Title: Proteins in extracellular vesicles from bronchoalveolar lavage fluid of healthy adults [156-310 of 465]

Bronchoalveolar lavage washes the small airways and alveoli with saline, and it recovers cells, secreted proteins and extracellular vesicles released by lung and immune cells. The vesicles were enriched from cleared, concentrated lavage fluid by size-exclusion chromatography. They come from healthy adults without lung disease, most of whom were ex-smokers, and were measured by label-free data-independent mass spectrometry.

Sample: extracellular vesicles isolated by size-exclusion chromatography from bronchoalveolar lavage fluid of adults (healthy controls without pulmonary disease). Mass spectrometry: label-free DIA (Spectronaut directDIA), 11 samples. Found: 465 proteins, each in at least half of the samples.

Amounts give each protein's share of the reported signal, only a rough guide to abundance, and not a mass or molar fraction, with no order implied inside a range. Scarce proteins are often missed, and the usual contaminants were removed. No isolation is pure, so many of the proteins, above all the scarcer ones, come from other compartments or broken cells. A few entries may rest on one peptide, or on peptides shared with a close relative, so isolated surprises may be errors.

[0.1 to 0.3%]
gene	description	known_location
ABHD14B	Putative protein-lysine deacylase ABHD14B	cytoplasm and nucleus
ANPEP	Aminopeptidase N	cell membrane
ANXA6	Annexin A6	cytoplasm and melanosome
APOA1	Apolipoprotein A-I	secreted
AQP5	Aquaporin-5	apical cell membrane and cell membrane
ARG1	Arginase-1	cytoplasm and cytoplasmic granule
ARRDC1	Arrestin domain-containing protein 1	cell membrane
BAIAP2L1	BAR/IMD domain-containing adapter protein 2-like 1	cytoplasm and cytoskeleton
BROX	BRO1 domain-containing protein BROX	nucleus
CD151	CD151 antigen	cell membrane
CD82	CD82 antigen	cell membrane and cytoplasmic vesicle
CHMP1B	Charged multivesicular body protein 1b	cytoplasm and cytosol
CHMP4B	Charged multivesicular body protein 4b	cytoplasm and cytosol
CLIC6	Chloride intracellular channel protein 6	cytoplasm and cell membrane
CLU	Clusterin	secreted and cytoplasm
CNDP2	Cytosolic non-specific dipeptidase	cytoplasm
CNP	2',3'-cyclic-nucleotide 3'-phosphodiesterase	membrane and melanosome
CTSD	Cathepsin D	lysosome and melanosome
DPP4	Dipeptidyl peptidase 4	secreted and cell membrane
EEF2	Elongation factor 2	cytoplasm and nucleus
EHD1	EH domain-containing protein 1	recycling endosome membrane and early endosome membrane
FBP1	Fructose-1,6-bisphosphatase 1	
FLOT2	Flotillin-2	cell membrane and membrane
GDI2	Rab GDP dissociation inhibitor beta	cytoplasm and membrane
GNAI1	Guanine nucleotide-binding protein G(i) subunit alpha-1	nucleus and cytoplasm
GNAI3	Guanine nucleotide-binding protein G(i) subunit alpha-3	cytoplasm and cell membrane
HSP90AB1	Heat shock protein HSP 90-beta	cytoplasm and melanosome
HSPB1	Heat shock protein beta-1	cytoplasm and nucleus
IGHG3	Immunoglobulin heavy constant gamma 3	secreted and cell membrane
IGHM	Immunoglobulin heavy constant mu	secreted and cell membrane
IGKV3-15	Immunoglobulin kappa variable 3-15	secreted and cell membrane
JCHAIN	Immunoglobulin J chain	secreted
KCTD12	BTB/POZ domain-containing protein KCTD12	presynaptic cell membrane and postsynaptic cell membrane
LDHA	L-lactate dehydrogenase A chain	cytoplasm
LMTK2	Serine/threonine-protein kinase LMTK2	membrane
LYZ	Lysozyme C	secreted
MYO1B	Unconventional myosin-Ib	
NT5E	5'-nucleotidase	cell membrane
PC	Pyruvate carboxylase, mitochondrial	mitochondrion
PEBP1	Phosphatidylethanolamine-binding protein 1	cytoplasm
PEF1	Peflin	cytoplasm and endoplasmic reticulum
PIGR	Polymeric immunoglobulin receptor	cell membrane and secreted
PKM	Pyruvate kinase PKM	cytoplasm and nucleus
PLS3	Plastin-3	cytoplasm
PPL	Periplakin	cell junction and desmosome
PRDX2	Peroxiredoxin-2	cytoplasm
PTTG1IP	Pituitary tumor-transforming gene 1 protein-interacting protein	membrane and cytoplasm
QDPR	Dihydropteridine reductase	
RAB10	Ras-related protein Rab-10	cytoplasmic vesicle membrane and Golgi
RAB21	Ras-related protein Rab-21	endoplasmic reticulum and Golgi
RAB27B	Ras-related protein Rab-27B	membrane and late endosome
RAB3D	Ras-related protein Rab-3D	cell membrane
RALB	Ras-related protein Ral-B	cell membrane and midbody
RHOB	Rho-related GTP-binding protein RhoB	late endosome membrane and cell membrane
S100A8	Protein S100-A8	secreted and cytoplasm
SARG	Specifically androgen-regulated gene protein	cytoplasm
SCGB3A1	Secretoglobin family 3A member 1	secreted
SERPINA1	Alpha-1-antitrypsin	secreted and endoplasmic reticulum
SERPINC1	Antithrombin-III	secreted and extracellular space
SFTPB	Pulmonary surfactant-associated protein B	secreted and extracellular space
SLC15A2	Solute carrier family 15 member 2	apical cell membrane and cytoplasmic vesicle
SRI	Sorcin	cytoplasm and sarcoplasmic reticulum membrane
STXBP2	Syntaxin-binding protein 2	
TGM2	Protein-glutamine gamma-glutamyltransferase 2	cytoplasm and cytosol
TOLLIP	Toll-interacting protein	cytoplasm and endosome
TPI1	Triosephosphate isomerase	cytoplasm
TSPAN6	Tetraspanin-6	membrane
TUBA1A	Tubulin alpha-1A chain	cytoplasm and cytoskeleton
TUBA1B	Tubulin alpha-1B chain	cytoplasm and cytoskeleton
TUBB4B	Tubulin beta-4B chain	cytoplasm and cytoskeleton
UBE2N	Ubiquitin-conjugating enzyme E2 N	nucleus and cytoplasm
VTA1	Vacuolar protein sorting-associated protein VTA1 homolog	cytoplasm and endosome membrane
WDR1	WD repeat-containing protein 1	cytoplasm and cytoskeleton
YWHAB	14-3-3 protein beta/alpha	cytoplasm and melanosome

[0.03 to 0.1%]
gene	name	known_location
A2M	Alpha-2-macroglobulin	secreted
ACTR3	Actin-related protein 3	cytoplasm and cytoskeleton
AKR1C1	Aldo-keto reductase family 1 member C1	cytoplasm and cytosol
ALDH3A1	Aldehyde dehydrogenase, dimeric NADP-preferring	cytoplasm
ALDOA	Fructose-bisphosphate aldolase A	cytoplasm and myofibril
ALDOC	Fructose-bisphosphate aldolase C	
ALOX15	Polyunsaturated fatty acid lipoxygenase ALOX15	cytoplasm and cytosol
ANXA13	Annexin A13	apical cell membrane and cell membrane
ANXA3	Annexin A3	
APOB	Apolipoprotein B-100	cytoplasm and secreted
ARF4	ADP-ribosylation factor 4	Golgi and membrane
C11orf52	Uncharacterized protein C11orf52	
C4A	Complement C4-A	secreted and synapse
CAT	Catalase	peroxisome
CD44	CD44 antigen	cell membrane and cell projection
CHMP2B	Charged multivesicular body protein 2b	cytoplasm and cytosol
CHMP5	Charged multivesicular body protein 5	cytoplasm and cytosol
CHMP6	Charged multivesicular body protein 6	endomembrane system and endosome membrane
CLDN4	Claudin-4	cell junction and tight junction
CP	Ceruloplasmin	secreted
CRIP2	Cysteine-rich protein 2	
DDAH1	N(G),N(G)-dimethylarginine dimethylaminohydrolase 1	
DMBT1	Scavenger receptor cysteine-rich domain-containing protein DMBT1	secreted
ENO2	Gamma-enolase	cytoplasm and cell membrane
EPS8L1	Epidermal growth factor receptor kinase substrate 8-like protein 1	cytoplasm
EVPL	Envoplakin	cell junction and desmosome
F11R	Junctional adhesion molecule A	cell junction and tight junction
FGG	Fibrinogen gamma chain	secreted
GGT5	Glutathione hydrolase 5 proenzyme	membrane
GNA14	Guanine nucleotide-binding protein subunit alpha-14	
GPX4	Phospholipid hydroperoxide glutathione peroxidase GPX4	mitochondrion and cytoplasm
GSN	Gelsolin	cytoplasm and cytoskeleton
GSTA2	Glutathione S-transferase A2	cytoplasm
HLA-A	HLA class I histocompatibility antigen, A alpha chain	cell membrane and endoplasmic reticulum
HLA-B	HLA class I histocompatibility antigen, B alpha chain	cell membrane and endoplasmic reticulum
HLA-DQB1	HLA class II histocompatibility antigen, DQ beta 1 chain	cell membrane and endoplasmic reticulum
HSP90AA1	Heat shock protein HSP 90-alpha	nucleus and cytoplasm
IDH2	Isocitrate dehydrogenase [NADP], mitochondrial	mitochondrion
IGHV3-74	Immunoglobulin heavy variable 3-74	secreted and cell membrane
IGKV2D-29/IGKV2-29	Immunoglobulin kappa variable 2D-29	secreted and cell membrane
IGLL5	Immunoglobulin lambda-like polypeptide 5	secreted
IQGAP1	Ras GTPase-activating-like protein IQGAP1	cell membrane and nucleus
LAMP2	Lysosome-associated membrane glycoprotein 2	lysosome and endosome membrane
LITAF	Lipopolysaccharide-induced tumor necrosis factor-alpha factor	cytoplasm and nucleus
LTA4H	Leukotriene A-4 hydrolase	cytoplasm
LYN	Tyrosine-protein kinase Lyn	cell membrane and nucleus
MRC1	Macrophage mannose receptor 1	endosome membrane and cell membrane
MUC16	Mucin-16	cell membrane and secreted
MYO1D	Unconventional myosin-Id	cytoplasm and perikaryon
NIBAN2	Protein Niban 2	cytoplasm and cytosol
NRAS	GTPase NRas	cell membrane and Golgi
P2RX4	P2X purinoceptor 4	cell membrane and lysosome
PACSIN2	Protein kinase C and casein kinase substrate in neurons protein 2	cytoplasm and cytoskeleton
PARK7	Parkinson disease protein 7	cell membrane and cytoplasm
PGK1	Phosphoglycerate kinase 1	cytoplasm and cytosol
PHPT1	14 kDa phosphohistidine phosphatase	cytoplasm
PRSS8	Prostasin	cell membrane and secreted
RAB1A	Ras-related protein Rab-1A	Golgi and endoplasmic reticulum
RAB35	Ras-related protein Rab-35	cell membrane and membrane
RAB8A	Ras-related protein Rab-8A	cell membrane and Golgi
RHOA	Transforming protein RhoA	cell membrane and cytoplasm
RHOG	Rho-related GTP-binding protein RhoG	cell membrane
SCARB2	Lysosome membrane protein 2	lysosome
SERINC5	Serine incorporator 5	cell membrane and cytoplasm
SFTPA2/SFTPA1	Pulmonary surfactant-associated protein A2	secreted and extracellular space
SMPDL3B	Acid sphingomyelinase-like phosphodiesterase 3b	secreted and cell membrane
SNAP23	Synaptosomal-associated protein 23	cell membrane and synapse
SORD	Sorbitol dehydrogenase	mitochondrion and cell projection
STK24	Serine/threonine-protein kinase 24	cytoplasm and nucleus
STX7	Syntaxin-7	early endosome membrane
STXBP1	Syntaxin-binding protein 1	cytoplasm and cytosol
SULT1A1	Sulfotransferase 1A1	cytoplasm
TADA2B	Transcriptional adapter 2-beta	nucleus
TF	Serotransferrin	secreted
TKT	Transketolase	
TLR2	Toll-like receptor 2	membrane and cytoplasmic vesicle
TMEM30A	Cell cycle control protein 50A	membrane and cell membrane
TSPAN4	Tetraspanin-4	cell membrane
TTR	Transthyretin	secreted and cytoplasm
VAMP8	Vesicle-associated membrane protein 8	lysosome and early endosome membrane
VPS4B	Vacuolar protein sorting-associated protein 4B	late endosome membrane